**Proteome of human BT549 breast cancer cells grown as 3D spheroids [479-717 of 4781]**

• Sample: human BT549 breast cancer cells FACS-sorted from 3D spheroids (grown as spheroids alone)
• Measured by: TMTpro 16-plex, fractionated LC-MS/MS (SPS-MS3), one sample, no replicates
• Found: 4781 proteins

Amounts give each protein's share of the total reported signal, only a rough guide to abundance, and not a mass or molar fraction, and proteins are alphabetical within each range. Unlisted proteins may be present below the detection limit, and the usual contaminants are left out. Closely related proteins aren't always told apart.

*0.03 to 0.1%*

| gene | accession |
| --- | --- |
| ABCE1 | P61221 |
| ACACA | Q13085 |
| ACIN1 | Q9UKV3 |
| ACTR1A | P61163 |
| ADAR | P55265 |
| AIFM1 | O95831 |
| AK1 | P00568 |
| ALDH18A1 | P54886 |
| ALDH1B1 | P30837 |
| ALDOC | P09972 |
| ANLN | Q9NQW6 |
| AP3B1 | O00203 |
| APEX1 | P27695 |
| ARCN1 | P48444 |
| ARHGAP1 | Q07960 |
| ATP1A1 | P05023 |
| ATP6V1C1 | P21283 |
| BAG6 | P46379 |
| BZW2 | Q9Y6E2 |
| C1QBP | Q07021 |
| CAP2 | P40123 |
| CAPRIN1 | Q14444 |
| CAST | P20810 |
| CCAR1 | Q8IX12 |
| CCDC6 | Q16204 |
| CDC5L | Q99459 |
| CHD4 | Q14839 |
| CHORDC1 | Q9UHD1 |
| CLINT1 | Q14677 |
| CLIP1 | P30622 |
| CMPK1 | P30085 |
| COL6A3 | P12111 |
| COLGALT1 | Q8NBJ5 |
| CRKL | P46109 |
| CSDE1 | O75534 |
| CTPS1 | P17812 |
| CTSB | P07858 |
| DBNL | Q9UJU6 |
| DDX21 | Q9NR30 |
| DDX23 | Q9BUQ8 |
| DECR1 | Q16698 |
| DES | P17661 |
| DLD | P09622 |
| DLST | P36957 |
| DNAJB1 | P25685 |
| DNAJC7 | Q99615 |
| DNM1L | O00429 |
| DNMT1 | P26358 |
| DPP3 | Q9NY33 |
| DYNC1LI1 | Q9Y6G9 |
| ECHS1 | P30084 |
| EEF1B2 | P24534 |
| EFHD2 | Q96C19 |
| EIF2A | Q9BY44 |
| EIF2S3 | P41091 |
| EIF3D | O15371 |
| EIF3I | Q13347 |
| EIF4G2 | P78344 |
| ENAH | Q8N8S7 |
| ETF1 | P62495 |
| ETFB | P38117 |
| FAM50A | Q14320 |
| FEN1 | P39748 |
| FKBP2 | P26885 |
| FKBP3 | Q00688 |
| FUBP1 | Q96AE4 |
| FXR1 | P51114 |
| GFPT1 | Q06210 |
| GLRX3 | O76003 |
| GNPDA1 | P46926 |
| GOLGA4 | Q13439 |
| GOLGB1 | Q14789 |
| H2AX | P16104 |
| H2BC20P | Q6DN03 |
| HDGFL2 | Q7Z4V5 |
| HK2 | P52789 |
| HMGCS1 | Q01581 |
| HNRNPDL | O14979 |
| HPRT1 | P00492 |
| IDE | P14735 |
| IDH2 | P48735 |
| IPO7 | O95373 |
| KHDRBS1 | Q07666 |
| KLC1 | Q07866 |
| KPNA2 | P52292 |
| LTA4H | P09960 |
| MACROH2A1 | O75367 |
| MAGED2 | Q9UNF1 |
| MAT2B | Q9NZL9 |
| MDH1 | P40925 |
| MRTO4 | Q9UKD2 |
| MTREX | P42285 |
| NACA | E9PAV3 |
| NAGK | Q9UJ70 |
| NANS | Q9NR45 |
| NASP | P49321 |
| NDUFS3 | O75489 |
| NIPSNAP3A | Q9UFN0 |
| NSF | P46459 |
| NSFL1C | Q9UNZ2 |
| NSUN2 | Q08J23 |
| NT5E | P21589 |
| NUDT21 | O43809 |
| NUDT5 | Q9UKK9 |
| NUP155 | O75694 |
| NUP214 | P35658 |
| NUP54 | Q7Z3B4 |
| NUP98 | P52948 |
| NUTF2 | P61970 |
| NXF1 | Q9UBU9 |
| OAT | P04181 |
| OGA | O60502 |
| OPA1 | O60313 |
| P4HA2 | O15460 |
| PACSIN2 | Q9UNF0 |
| PAK2 | Q13177 |
| PC | P11498 |
| PDHA1 | P08559 |
| PHB1 | P35232 |
| PHGDH | O43175 |
| PICALM | Q13492 |
| PLAA | Q9Y263 |
| PLOD2 | O00469 |
| PMPCA | Q10713 |
| PPL | O60437 |
| PPP1CA | P62136 |
| PPP1R7 | Q15435 |
| PPP2CB | P62714 |
| PRDX2 | P32119 |
| PRDX5 | P30044 |
| PREP | P48147 |
| PRKAR1A | P10644 |
| PRMT1 | Q99873 |
| PRPF19 | Q9UMS4 |
| PRPF40A | O75400 |
| PSMA1 | P25786 |
| PSMA2 | P25787 |
| PSMA4 | P25789 |
| PSMA6 | P60900 |
| PSMB1 | P20618 |
| PSMB5 | P28074 |
| PSMC4 | P43686 |
| PSMC6 | P62333 |
| PSMD13 | Q9UNM6 |
| PSMD4 | P55036 |
| PTPN11 | Q06124 |
| RAB14 | P61106 |
| RAN | P62826 |
| RBM12B | Q8IXT5 |
| RBM14 | Q96PK6 |
| RBM25 | P49756 |
| RDX | P35241 |
| RPL10 | F8W7C6 |
| RPL13A | P40429 |
| RPL18 | Q07020 |
| RPL22 | P35268 |
| RPL23 | P62829 |
| RPL23A | P62750 |
| RPL27 | P61353 |
| RPL35A | P18077 |
| RPL38 | P63173 |
| RPL9 | P32969 |
| RPS10-NUDT3 | A0A1W2PQS6 |
| RPS17 | P08708 |
| RPS3A | P61247 |
| S100A11 | P31949 |
| SAE1 | Q9UBE0 |
| SEC16A | O15027 |
| SEC23A | Q15436 |
| SEC23IP | Q9Y6Y8 |
| SEPTIN7 | Q16181 |
| SEPTIN9 | Q9UHD8 |
| SERBP1 | Q8NC51 |
| SERPINB6 | P35237 |
| SF1 | Q15637 |
| SFN | P31947 |
| SH3GLB2 | Q9NR46 |
| SLC3A2 | P08195 |
| SLK | Q9H2G2 |
| SMARCA5 | O60264 |
| SMC4 | Q9NTJ3 |
| SMS | P52788 |
| SNRPD2 | P62316 |
| SNRPD3 | P62318 |
| SNW1 | Q13573 |
| SNX1 | Q13596 |
| SNX6 | Q9UNH7 |
| SRSF10 | O75494 |
| SRSF7 | Q16629 |
| SRSF9 | Q13242 |
| SSBP1 | Q04837 |
| STAU1 | O95793 |
| STK3 | Q13188 |
| STMN1 | P16949 |
| STRAP | Q9Y3F4 |
| SUGT1 | Q9Y2Z0 |
| SUMF2 | Q8NBJ7 |
| SUPT5H | O00267 |
| TALDO1 | P37837 |
| TBC1D15 | Q8TC07 |
| TCEA1 | P23193 |
| TFRC | P02786 |
| TGM2 | P21980 |
| TIAL1 | Q01085 |
| TJP1 | Q07157 |
| TJP2 | Q9UDY2 |
| TLN2 | Q9Y4G6 |
| TMPO | P42166 |
| TNPO1 | Q92973 |
| TPT1 | P13693 |
| TRIP11 | Q15643 |
| TUBA1C | Q9BQE3 |
| TUBB4B | P68371 |
| TUBB6 | Q9BUF5 |
| TWF2 | Q6IBS0 |
| TXLNA | P40222 |
| U2SURP | O15042 |
| UBA2 | Q9UBT2 |
| UBA6 | A0AVT1 |
| UBC | P0CG48 |
| UBE2I | P63279 |
| UBE2N | P61088 |
| UBLCP1 | Q8WVY7 |
| UCHL1 | P09936 |
| UCHL5 | Q9Y5K5 |
| UFC1 | Q9Y3C8 |
| UQCRC2 | P22695 |
| USP7 | Q93009 |
| USP9X | Q93008 |
| UTRN | P46939 |
| VAT1 | Q99536 |
| VPS35 | Q96QK1 |
| VPS4B | O75351 |
| VTA1 | Q9NP79 |
| WASHC2A | Q641Q2 |
| XPNPEP1 | Q9NQW7 |
| YBX3 | P16989 |
| YWHAG | P61981 |
| YWHAQ | P27348 |